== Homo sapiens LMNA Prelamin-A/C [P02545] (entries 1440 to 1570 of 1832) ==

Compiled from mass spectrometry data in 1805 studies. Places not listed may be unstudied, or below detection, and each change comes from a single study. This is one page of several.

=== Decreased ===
DOT1L inhibitor plus EZH2 inhibitor vs DMSO, in human OCI-Ly8 diffuse large B cell lymphoma cells: 2.2x (n=4)
fragile X syndrome vs control, in neurons differentiated from human pluripotent stem cells: 2.4x (n=4)
signet ring carcinoma cells vs non-cancerous epithelial cells, in laser-microdissected cells from formalin-fixed prostate tissue of a patient with signet ring cell carcinoma: 1.8x (n=3)
day 8 vs day 0 of neuronal induction, 2D culture, in human ReNcell neural stem cells differentiated into neurons: 1.4x (n=2)
day 18 vs day 0 of neuronal induction, 2D culture, in human ReNcell neural stem cells differentiated into neurons: 1.8x (n=2)
day 8 vs day 0 of neuronal induction, 3D culture, in human ReNcell neural stem cells differentiated into neurons: 1.6x (n=2)
day 18 vs day 0 of neuronal induction, 3D culture, in human ReNcell neural stem cells differentiated into neurons: 2.5x (n=2)
enlarged cells vs contact-inhibited cells, both in palbociclib for 6 days, in human RPE1 cells arrested in G1 with palbociclib: 1.5x (n=3)
differentiated vs undifferentiated, wild type, in human SH-SY5Y neuroblastoma cells: 5.5x (n=3)
3% FBS vs 10% FBS, both with retinoic acid for 6 days, in human SH-SY5Y neuroblastoma cells: 1.7x (n=3)
differentiation for 10 days vs undifferentiated, wild type, in human SH-SY5Y neuroblastoma cells: 2.4x (n=3)
psoriatic lesional skin vs healthy skin, in skin biopsies of human volunteers and psoriasis patients: 1.9x (n=5)
lesional vs normally looking skin of psoriasis patients, in skin biopsies of human volunteers and psoriasis patients: 1.7x (n=5)
2 days after wounding vs 1 day after wounding, in full-thickness skin biopsies from leg wounds of healthy older adults: 1.5x (n=14)
7 days after wounding vs 1 day after wounding, in full-thickness skin biopsies from leg wounds of healthy older adults: 1.9x (n=14)
periprosthetic joint infection vs non-infectious arthroplasty failure, in sonicate fluid from arthroplasty components removed at revision surgery from people: 3.7x (n=24)
4 days vs 0 min of differentiation, in human pluripotent stem cells differentiating into cerebral organoids: 1.6x (n=4)
8 days vs 0 min of differentiation, in human pluripotent stem cells differentiating into cerebral organoids: 2x (n=4)

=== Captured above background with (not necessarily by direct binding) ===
HA-SARS-CoV ORF3b pull-down vs control pull-down, in anti-HA pull-downs from human A549 cells expressing HA-tagged viral proteins: 3.7x (n=4)
BRD9-TurboID vs mCherry-TurboID control, in streptavidin pull-downs of biotinylated proteins from human A549 cells expressing BRD9-TurboID vs streptavidin pull-downs of biotinylated proteins from human A549 cells expressing mCherry-TurboID: 3.6x (n=3)
CD9-TurboID vs cytosolic TurboID, 30 min biotin, in streptavidin pull-downs of biotinylated proteins from CD9-knockout human A549 lung epithelial cells: 3.1x (n=3)
CD9-TurboID vs cytosolic TurboID, 60 min biotin, in streptavidin pull-downs of biotinylated proteins from CD9-knockout human A549 lung epithelial cells: 2.4x (n=3)
1 µM EdU vs no EdU, in EdU-labelled chromatin pull-downs from human cultured cells: 5.5x (n=3)
50 µM EdU vs no EdU, in EdU-labelled chromatin pull-downs from human cultured cells: 2.4x (n=3)
45S rRNA FISH+ labeling vs control, in streptavidin pull-downs of biotinylated proteins from fixed human cultured cells: 3.5x (n=3)
PHB2-BirA*-Flag pull-down vs BirA*-Flag alone, in streptavidin pull-downs from human cultured cells expressing BirA*-Flag fusions: 4.3x (n=3)
guanidine-extracted ECM-enriched fraction vs tissue lysis buffer soluble fraction, in engineered vascular tissues (fibrin-based 3D hydrogels) from primary human aortic smooth muscle cells, deglycosylated: 8.2x (n=7)
UXT BioID vs EGFP BioID, with FBS, in streptavidin pull-downs of BioID-labelled proteins from human Flp-In T-REx 293 cells: 2.2x (n=3)
UXT BioID vs EGFP BioID, starvation, in streptavidin pull-downs of BioID-labelled proteins from human Flp-In T-REx 293 cells: 2.6x (n=3)
GSE1-V5 pull-down vs untagged control pull-down, both etoposide-treated, in anti-V5 pull-downs from human HAP1 cells: 2.4x (n=3)
FLAG-HCK pull-down vs empty vector pull-down, in anti-FLAG pull-downs from human HCT116 cells: 4.8x (n=6)
HUWE1 pull-down vs IgG control, parental cells, in immunoprecipitates from parental human HCT116 cells: 2.6x (n=3)
RPN11-tag pull-down vs untagged wild-type control, both crosslinked, in streptavidin pull-downs from human HCT116 cells: 17x (n=2)
RPN11-biotin pull-down vs untagged wild-type control, not crosslinked, in streptavidin pull-downs from human HCT116 cells: 8.2x (n=2)
organic solvent extraction of cross-linked nucleic acid-protein complexes vs total cell lysate, in human 293T cells: 3.5x (n=3)
APEX2-SEC23A vs APEX2 alone, in TECPR2 mutant cells, in human 293T cells expressing APEX2 alone or APEX2-tagged ER exit site components: 3.6x (n=4)
nucleosome pull-down vs empty beads, in streptavidin-bead pull-downs from human HEK293T cell lysate: 12x (n=3)
chromatosome (unmodified H1.2) pull-down vs empty beads, in streptavidin-bead pull-downs from human HEK293T cell lysate: 12x (n=3)
APEX2-lamin A fusion vs free APEX2, in streptavidin pull-downs of biotinylated proteins from live human HEK293T cells expressing APEX2 constructs: 1600x (n=4)
SunTag-lamin A vs untagged lamin A, in streptavidin pull-downs from methanol-fixed human HEK293T cells expressing lamin A, labelled in trans with scFv-APEX2: 11x (n=4)
SunTag-lamin A vs untagged lamin A, in streptavidin pull-downs from paraformaldehyde-fixed human HEK293T cells expressing lamin A, labelled in trans with scFv-APEX2: 9.9x (n=3)
PRICKLE3 miniTurboID vs miniTurboID alone, in streptavidin pull-downs of biotinylated proteins from human HEK293 T-REx cells expressing miniTurboID-V5: 3.1x (n=5)
ERα BAR vs no-primary-antibody control, in BAR pull-downs from human MCF7 cells: 4.8x (n=3)
IFNAR1-TurboID vs Lyn11-GFP-TurboID, no IFN-α2, in streptavidin pull-downs of biotinylated proteins from human MRC-5/hTERT lung fibroblasts expressing TurboID fusions: 4.2x (n=2)
IFNAR1-TurboID vs Lyn11-GFP-TurboID, both with IFN-α2 for 20 min, in streptavidin pull-downs of biotinylated proteins from human MRC-5/hTERT lung fibroblasts expressing TurboID fusions: 6.4x (n=3)
IFNAR1-TurboID vs Lyn11-GFP-TurboID, both with IFN-α2 for 60 min, in streptavidin pull-downs of biotinylated proteins from human MRC-5/hTERT lung fibroblasts expressing TurboID fusions: 2.8x (n=3)
IFNAR2-TurboID vs Lyn11-GFP-TurboID, both with IFN-α2 for 20 min, in streptavidin pull-downs of biotinylated proteins from human MRC-5/hTERT lung fibroblasts expressing TurboID fusions: 11x (n=3); this study has 4 more such comparisons
Ac4GalNAz-labelled pull-down vs vehicle (DMSO) pull-down, in streptavidin pull-downs of newly synthesized extracellular matrix proteins from human NCI-H358 lung carcinoma cell tumoroids: 3x (n=4)
DPPA4 pull-down in wild-type vs DPPA2+4 double-knockout clones, in RIME chromatin immunoprecipitations from human NCI-H661 lung cancer cells: 2.3x (n=4)
PPP4R3A-Venus vs Venus alone, V5 control cells, untreated, in affinity purifications from human OVCAR5 cells: quantified only in V5 R3A (n=3)
3D spheres enriched for cancer stem cells vs adherent 2D culture, in primary high-grade serous ovarian cancer cells derived from patient ascites and cultured ex vivo: 2x (n=10)
BRCA1 lacking exon 11 pull-down vs empty vector pull-down, in anti-TY-1 pull-downs from human RPE1 hTERT TP53-/- BRCA1-/- cells with dox-inducible BRCA1 constructs: 42x (n=3)
UVC-irradiated EdU-labelled vs non-irradiated EdU-labelled, in anti-EdU/streptavidin pull-downs of repaired chromatin from hTert-immortalised human skin fibroblasts: 2.4x (n=3)
SMANTIS pulldown in NTC cells vs SMANTIS knockout cells, in SMANTIS antisense-oligonucleotide pull-downs from UV-crosslinked human THP-1 monocytic cells: 2.1x (n=4)
EdU-labelled nascent chromatin capture vs no-EdU control, in EdU-labelled nascent chromatin captured by iPOC from human U2OS cells: 4.1x (n=6)
GFP-TPX2 pull-down vs GFP alone, in anti-GFP pull-downs from human U2OS cells: 8.8x (n=3)
TRF2 ChIP vs IgG ChIP, in anti-telomere-factor ChIP pull-downs of crosslinked chromatin from human U2OS cells: 4.3x (n=4)
TRF2 ChIP vs IgG ChIP, in anti-TRF2 ChIP from crosslinked human U2OS cells vs anti-IgG ChIP from crosslinked human U2OS cells: 4.1x (n=4)
MCL1 pull-down vs control IgG, in control siRNA cells, in immunoprecipitates from human U2OS cells: 14x (n=3)
MCL1 pull-down vs control IgG, in HUWE1 siRNA cells, in immunoprecipitates from human U2OS cells: 16x (n=3)

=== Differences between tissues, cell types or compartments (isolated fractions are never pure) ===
embryonal carcinoma cells vs foreskin fibroblasts, in Homo sapiens: 6.4x lower (n=3)
late vs early endosomes, infected without amphotericin B, in Homo sapiens A549 cells: 2.7x higher (n=3)
interfascicular matrix vs fascicles, middle-aged Achilles tendon, in Homo sapiens Achilles tendon: 9.5x higher (n=5)
interfascicular matrix vs fascicles, old Achilles tendon, in Homo sapiens Achilles tendon: 23x higher (n=4)
primary adipocytes vs stromal vascular fraction, in Homo sapiens: 3.8x lower (n=7)
interfascicular matrix vs fascicles, middle-aged anterior tibialis tendon, in Homo sapiens anterior tibialis tendon: 22x higher (n=4)
interfascicular matrix vs fascicles, old anterior tibialis tendon, in Homo sapiens anterior tibialis tendon: 20x higher (n=5)
anion exchange late peak vs protein extract, in guanidine-HCl extracts of thoracic aortic aneurysm tissue from patients: 2.7x lower (n=3)
anion exchange early peak vs protein extract, in guanidine-HCl extracts of thoracic aortic aneurysm tissue from patients: 1.8x lower (n=3)
heparin cation exchange peak vs protein extract, in guanidine-HCl extracts of thoracic aortic aneurysm tissue from patients: 11x higher (n=4)
EV-rich SEC fraction vs bulk protein SEC fraction, in Homo sapiens ascites: 5.1x lower (n=12)
density fraction 7 (mitochondria-enriched EVs) vs fraction 4 (endo-lysosomal-enriched EVs), in extracellular vesicles isolated by density gradient from postmortem brain tissue of individuals with Alzheimer's disease: 1.8x higher (n=8)
immune-enriched vs tumor-enriched cellular neighborhood, in archival FFPE triple-negative breast cancer tissue, laser-microdissected cellular neighborhoods: 2.7x lower (n=4)
nucleus vs cytosol, resting cells, in Homo sapiens CD4+ T cells: 22x higher (n=3)
CD8+ T cells vs B cells, in Homo sapiens: 7.5x higher (n=4)
artery vs adjacent parenchyma, non-demented control, in Homo sapiens: 6.8x higher (n=4)
isolated cerebral vessels vs bulk cortical tissue, in cortical brain tissue of healthy adult humans: 3.3x higher (n=4)
nucleus vs cytoplasm in mock-infected cells, in Homo sapiens cultured cells: 310x higher (n=4)
exomeres vs extracellular vesicle pellet, 2D culture, in conditioned medium of human DiFi colorectal cancer cells: 3.4x higher (n=3)
supermeres vs extracellular vesicle pellet, 2D culture, in conditioned medium of human DiFi colorectal cancer cells: 8.3x higher (n=3)
supermeres vs extracellular vesicle pellet, 3D culture, in conditioned medium of human DiFi colorectal cancer cells: 3.1x higher (n=3)
embryonic stem cells vs foreskin fibroblasts, in Homo sapiens: 39x lower (n=3)
fibroblasts vs embryonic stem cells, in Homo sapiens: 19x higher (n=3)
fibroblastic focus vs adjacent alveoli, in Homo sapiens: 1.9x higher (n=6)
fibroblasts vs iPSCs, in Homo sapiens: 11x higher (n=3)
foreskin fibroblasts vs H9 embryonic stem cells, in Homo sapiens: 6.5x higher (n=3)
foreskin fibroblasts vs HS980 embryonic stem cells, in Homo sapiens: 5.6x higher (n=3)
nuclear vs cytoplasmic fraction, mock-infected, in Homo sapiens foreskin fibroblasts: 110x higher (n=3)
HCT116 vs HCT15 cells, both with BSA vehicle, in Homo sapiens: 2.5x higher (n=6)
plasma membrane vs whole cell lysate, in Homo sapiens HEK293 cells: 12x lower (n=3)
nuclear fraction vs cytoplasmic fraction, in Homo sapiens HEK293F cells: 100x higher (n=4)
hepatic stellate cells vs hepatocytes, in Homo sapiens: 2.5x higher (n=3)
HLE cells vs PH5CH hepatocytes, in Homo sapiens: 2.4x higher (n=3)
HT-29 cells vs iPSCs, in Homo sapiens: 8.8x higher (n=3)
Huh-7 Lunet hepatoma cells vs HEK293 cells, in Homo sapiens: 5.5x higher (n=4)
HUVECs vs iPSCs, in Homo sapiens: 17x higher (n=3)
hiPS cells vs HEK293 cells, both carrying inducible KRAB-dCas9, in Homo sapiens: 2.4x lower (n=3)
neurites vs somata, wild-type ZNF804A, in Homo sapiens iPSC-derived cortical neurons: 2.9x lower (n=5)
KURAMOCHI vs OVSAHO cells, in Homo sapiens: 2.4x higher (n=6)
KURAMOCHI vs CAOV3 cells, in Homo sapiens: 4.6x higher (n=6)
MCF-7 vs HEK293 cells, in Homo sapiens: 2.9x higher (n=3)
MoVes vs small EVs, in extracellular vesicles from human MDA-MB-231 breast cancer cells: 2.1x lower (n=3)
monocytes vs CD8+ T cells, in Homo sapiens: 30x lower (n=4)
extracellular vesicle fraction vs soluble factor fraction, in serum-free conditioned medium of human MRC5 lung fibroblasts: 4.7x lower (n=5)
nucleus vs whole cell input, in human neural stem cells: 4x higher (n=4)
nucleus vs cytosol, in human neural stem cells: 11x higher (n=4)
hSYN1::dTomato+ neurons vs SOX2::EGFP+ progenitors at day 120, in Homo sapiens: 2.3x higher (n=3)
islets vs exocrine tissue, non-pregnant, in Homo sapiens: 1.5x lower (n=6)
PC3 vs 22RV1 cells, both vehicle controls in full medium, in Homo sapiens: 3.2x higher (n=2)
regulatory T cells vs conventional CD4+ T cells, in Homo sapiens: 10x higher (n=3)
RKO cells vs iPSCs, in Homo sapiens: 1.3x higher (n=3)
RS4;11 B-ALL cells vs EBV B lymphoblastoid cells, in Homo sapiens cell surface: 39x lower (n=3)
skull vs pelvis, in Homo sapiens: 3.1x higher (n=15)
skull vs vertebra, in Homo sapiens: 2.4x higher (n=15)
small extracellular vesicles vs cell lysate, in human SW480 colorectal cancer cells: 170x lower (n=3)
large extracellular vesicles vs cell lysate, in human SW480 colorectal cancer cells: 50x lower (n=3)
small membrane-bound remnants vs cell lysate, in human SW480 colorectal cancer cells: 8.3x lower (n=3)
large extracellular vesicles vs cell lysate, in human SW620 colorectal cancer cells: 950x lower (n=3)
small membrane-bound remnants vs cell lysate, in human SW620 colorectal cancer cells: 130x lower (n=3)
extracellular vesicles vs whole cell lysate, in Homo sapiens trophectoderm stem cells: 200x lower (n=6)
white matter vs cortex in control brain, in laser-microdissected formalin-fixed post-mortem human brain tissue: 4.5x higher (n=3)

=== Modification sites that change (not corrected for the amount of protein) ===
K114 acetylation (P02545): HDAC3 knockout with catalytically inactive HDAC3 vs wild type, in human HAP1 cells: 1.4x lower (n=3)
K155 acetylation (P02545): HDAC3 knockout with catalytically inactive HDAC3 vs wild type, in human HAP1 cells: 1.3x higher (n=3)
K180 acetylation (P02545): HDAC3 knockout with catalytically inactive HDAC3 vs wild type, in human HAP1 cells: 1.8x lower (n=3)
K208 acetylation (P02545): HDAC3 knockout with catalytically inactive HDAC3 vs wild type, in human HAP1 cells: 1.9x lower (n=3)
K260 acetylation (P02545): HDAC3 knockout with catalytically inactive HDAC3 vs wild type, in human HAP1 cells: 1.6x lower (n=3)
K265 acetylation (P02545): HDAC3 knockout with catalytically inactive HDAC3 vs wild type, in human HAP1 cells: 1.6x lower (n=3)
K311 acetylation (P02545): HDAC3 knockout with catalytically inactive HDAC3 vs wild type, in human HAP1 cells: 1.5x lower (n=3)
K32 acetylation (P02545): HDAC3 knockout with catalytically inactive HDAC3 vs wild type, in human HAP1 cells: 1.5x lower (n=3)
K341 acetylation (P02545): HDAC3 knockout with catalytically inactive HDAC3 vs wild type, in human HAP1 cells: 1.6x lower (n=3)
K417 acetylation (P02545): MS-275 (3 µM, 24 h) vs untreated, in human HAP1 cells: 3x higher (n=3)